## Cd5l CD5 antigen-like in Mus musculus

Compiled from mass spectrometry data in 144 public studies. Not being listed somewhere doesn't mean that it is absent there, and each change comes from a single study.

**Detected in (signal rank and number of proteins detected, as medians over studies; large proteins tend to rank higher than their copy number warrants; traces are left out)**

• synovial fluid  no. 160 of 2000 (1 study)
• ascites  no. 140 of 1500 (2 studies, 130 to 160)
• blood plasma (Mus musculus with Candida albicans)  no. 92 of 450 (1 study)
• blood plasma  no. 100 of 450 (18 studies, middle half 80 to 120)
• blood serum  no. 98 of 350 (7 studies, 47 to 140)
• efferent mesenteric lymph  no. 100 of 350 (1 study)
• afferent mesenteric lymph  no. 110 of 330 (1 study)
• urine  no. 300 of 1300 (2 studies, 90 to 520)
• peritoneal macrophages  no. 720 of 6800 (1 study)
• peritoneal exudate cells  no. 930 of 4700 (1 study)
• feces (microbial community with Mus musculus)  no. 370 of 750 (1 study)
• cerebrospinal fluid  no. 680 of 1900 (4 studies, 420 to 940)
• thoracic aorta  no. 1400 of 7900 (1 study)
• bronchoalveolar lavage fluid  no. 710 of 1900 (2 studies, 380 to 1000)
• subcutaneous adipose tissue  no. 1300 of 6200 (2 studies, 1100 to 1600)
• kidney glomerulus  no. 1600 of 8800 (1 study)
• splenic red pulp macrophages  no. 1500 of 6400 (1 study)
• visceral adipose tissue  no. 1700 of 6300 (2 studies)
• cecal submucosal edema  no. 1200 of 2100 (1 study)
• subcutaneous white adipose tissue  no. 2100 of 6100 (3 studies, 1300 to 2700)
• epididymal white adipose tissue  no. 2000 of 5500 (4 studies, 1200 to 3300)
• kidney  no. 2200 of 6000 (7 studies, 1700 to 4900)
• heart  no. 2100 of 4600 (9 studies, middle half 1700 to 2600)
• brown adipose tissue  no. 2500 of 6000 (4 studies, 2000 to 4000)
• peritoneal mast cells  no. 2200 of 4700 (1 study)
• glomerulus  no. 2500 of 6200 (4 studies, 1800 to 3900)
• gonadal adipose tissue  no. 2600 of 6400 (1 study)
• glomeruli  no. 3300 of 9700 (1 study)
• left atrium  no. 2500 of 5500 (1 study)
• muscle  no. 2000 of 3500 (1 study)
• heart left ventricle  no. 2600 of 5100 (1 study)
• bone marrow-derived macrophages  no. 2900 of 6200 (3 studies, 1500 to 3700)
• spleen  no. 3200 of 7400 (6 studies, 1600 to 3600)
• quadriceps muscle  no. 2100 of 3100 (1 study)
• liver  no. 3100 of 5800 (36 studies, middle half 2200 to 3400)
• lung  no. 3200 of 6300 (7 studies, 1300 to 5700)
• right atrium  no. 3100 of 5500 (2 studies, 2500 to 3700)
• microglia  no. 3900 of 8500 (2 studies, 3800 to 4000)
• left ventricle  no. 3100 of 5100 (2 studies)
• bloodstream-form parasites (Trypanosoma brucei brucei with Mus musculus)  no. 3300 of 5300 (1 study)
• right ventricle  no. 3200 of 5100 (1 study)
• liver-recruited macrophages  no. 3100 of 4600 (1 study)
• sciatic nerve  no. 3800 of 6700 (2 studies, 3800 to 3900)
• liver sinusoidal endothelial cells  no. 3800 of 6500 (1 study)
• neuroblastoma tumor  no. 4400 of 8200 (2 studies, 2800 to 6100)
• cerebral cortex  no. 4300 of 6800 (1 study)
• bone marrow  no. 4600 of 7600 (2 studies, 4000 to 5200)
• large intestine  no. 4600 of 7300 (1 study)
• stomach  no. 4700 of 7700 (1 study)
• intestine  no. 4900 of 8000 (1 study)
• pancreas  no. 5100 of 7900 (1 study)

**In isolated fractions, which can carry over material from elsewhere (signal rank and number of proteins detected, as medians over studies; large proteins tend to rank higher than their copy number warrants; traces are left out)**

• tail tendon, soluble fraction  no. 28 of 2600 (1 study)
• reprogrammed hepatocytes, culture medium  no. 51 of 1700 (1 study)
• blood serum, chylomicrons  no. 23 of 320 (1 study)
• blood serum, VLDL  no. 50 of 960 (1 study)
• blood serum, glycoprotein enrichment  no. 53 of 600 (1 study)
• blood plasma, extracellular vesicles  no. 91 of 1200 (2 studies, 50 to 130)
• blood serum, depleted of abundant proteins  no. 110 of 1700 (2 studies, 94 to 120)
• blood serum, extracellular vesicles (Mus musculus with Leishmania infantum)  no. 53 of 280 (1 study)
• blood plasma, VLDL  no. 50 of 240 (1 study)
• bronchoalveolar lavage fluid, extracellular vesicles  no. 76 of 330 (1 study)
• lung, extracellular vesicles  no. 430 of 2600 (1 study)

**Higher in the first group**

• day 15 vs day 13, in amniotic fluid of mouse fetuses: 3.2-fold (n=3)
• day 17 vs day 15, in amniotic fluid of mouse fetuses: 2.6-fold (n=3)
• day 17 vs day 11, in amniotic fluid of mouse fetuses: 37-fold (n=3)
• high-fat diet vs regular chow diet, 3 months, in aorta of Ldlr-deficient mice: 12-fold (n=4)
• high-fat diet vs regular chow diet, 6 months, in aorta of Ldlr-deficient mice: 12-fold (n=4)
• angiotensin II infusion vs no angiotensin II, in control mice, in whole aorta of Srf-floxed mice treated with tamoxifen: 2.3-fold (n=6)
• high-fat diet vs chow diet, both without exercise, in blood plasma of male C57BL/6J mice: 1.5-fold (n=11)
• 12 days after Trypanosoma brucei brucei infection vs before infection, in control Black mice, in blood plasma of C57BL/6 (Black) mice: 5-fold (n=3)
• 12 days after Trypanosoma brucei brucei infection vs before infection, in haptoglobin-knockout mice, in blood plasma of haptoglobin-knockout mice: 8.4-fold (n=3)
• H. pylori gavage (4 weeks) vs water gavage, in serum of mice: 60-fold (n=6)
• high-fat diet vs normal chow diet, in interscapular brown adipose tissue of mice: 2.1-fold (n=4)
• A30P alpha-synuclein transgenic vs wild type, at 18 months of age, in cerebrospinal fluid of mice: 4.2-fold (n=6)
• 18 months vs 3 months of age, A30P transgenic, in cerebrospinal fluid of mice: 6.2-fold (n=6)
• DSS colitis day 10 vs healthy, in decellularized extracellular matrix of colon from mice: quantified only in DSS day 10 (n=5)
• DSS colitis day 38 vs healthy, in decellularized extracellular matrix of colon from mice: quantified only in DSS day 38 (n=5)
• high-fat diet-induced obesity vs chow-fed control, in inguinal white adipose tissue of adult male C57BL/6J mice: 3-fold (n=5)
• old (20 months) vs young (3 months), in left ventricle of male C57BL/6J mice: 3-fold (n=5)
• CDAHFD vs regular chow, in liver of mice: 2.1-fold (n=6)
• CCl4 vs olive oil control, in liver of male C57BL/6 mice: 1.7-fold (n=3)
• hepatocyte Tsc1 knockout with RagA GTP vs wild type, in livers of adult female mice after 24 h fasting: 1.4-fold (n=4)
• advanced NASH (fibrotic) vs normal, in liver of mice: 4.5-fold (n=8)
• C26 tumour-bearing cachexia vs PBS control, both vehicle-treated, in liver of adult male CD2F1 mice: 1.9-fold (n=4)
• fast food-mimicking diet vs low-fat diet, both at 22 °C for 16 weeks, in liver of adult male mice: 1.8-fold (n=6)
• fast food-mimicking diet vs low-fat diet, both at 22 °C for 24 weeks, in liver of adult male mice: 2.5-fold (n=6)
• high-fat diet vs normal chow diet, in liver of mice: 1.7-fold (n=8)
• bleomycin (21 days) vs PBS, in wild type, in lung of adult C57BL/6J mice: 1.9-fold (n=3)
• cerulein-induced acute pancreatitis vs sham, in pancreas of mice: 2.2-fold (n=6)
• old (20 months) vs young (3 months), in right ventricle of male C57BL/6J mice: 4.5-fold (n=5)
• imiquimod with vehicle gel vs vehicle gel only, in back skin of adult mice: 2.1-fold (n=6)
• 4 weeks vs 1 week of age, in spleen of C57BL/6J mice: 2.9-fold (n=10)
• proximal tubule megalin deletion vs Cre-negative control, before cardiac arrest and CPR, in 24 h urine collections from adult LRP2(fl/fl);apoE-Cre mice: 13-fold (n=2)
• old (20 months) vs young (3 months), in ventricular septum of male C57BL/6J mice: 2.7-fold (n=5)

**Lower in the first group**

• obese vs lean mice, ultracentrifugation-isolated AdEVs, in adipocyte-derived extracellular vesicles from epididymal white adipose tissue of male C57BL/6J mice, isolated by ultracentrifugation: 1.7-fold (n=4)
• M1 polarisation vs M0, c-Rel knockout macrophages, in conditioned medium (secretome) of cultured c-Rel knockout mouse bone marrow-derived macrophages: 2.5-fold (n=4)
• LPS (10 ng/ml, 24 h) vs untreated, in bone marrow-derived macrophages differentiated in vitro with M-CSF from C57BL/6J mice: 5.8-fold (n=4)
• ZL0454 vs no inhibitor, both with poly I:C, in extracellular vesicles from bronchoalveolar lavage fluid of C57BL/6J mice: 4.3-fold (n=6)
• heterozygous Chchd10 mutant knock-in vs wild type, in heart tissue of mice: 1.3-fold (n=4)
• Rbm20 P635L knock-in vs wild type, in NP-40 soluble fraction of left ventricles of 14-17 week old mice: 1.5-fold (n=6)
• Rbm20 R636Q knock-in vs wild type, in NP-40 soluble fraction of left ventricles of 14-17 week old mice: 2-fold (n=6)
• sepsis-associated acute kidney injury vs sepsis without kidney injury, both 24 h after LPS, in kidney of adult male C57BL/6 mice: 1.7-fold (n=6)
• NPLC0393 vs no NPLC0393, both with CCl4, in liver of male C57BL/6 mice: 1.6-fold (n=3)
• Adh5 knockout vs wild type, both bleomycin-treated, in lung of adult C57BL/6J mice: 1.7-fold (n=3)
• Ba-EVs (periodontitis model) vs control EVs, in extracellular vesicles from mouse macrophage cultures: 1.4-fold (n=3)
• 24 h 2D culture of primary hepatocytes vs whole liver, in primary hepatocytes isolated from liver of adult male C57BL/6NTac mice and 2D-cultured vs liver of adult male C57BL/6NTac mice: quantified only in Liver (n=8)

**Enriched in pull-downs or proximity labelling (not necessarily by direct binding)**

• anti-ESRRB IP vs control antibody IP, asynchronous cells, in control-antibody and anti-ESRRB chromatin immunoprecipitates from crosslinked mouse E14 embryonic stem cells: quantified only in Asyn ESRRB IP (n=3)

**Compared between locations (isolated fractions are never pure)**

• kidney vs liver, ZT4, in Mus musculus nuclear extract: 3.4-fold higher (n=3)
• sorted mast cells vs total peritoneal exudate cells, in Mus musculus: 3.1-fold lower (n=6)
• right atrium vs right ventricle, in heart tissue of mice: 2.7-fold higher (n=3)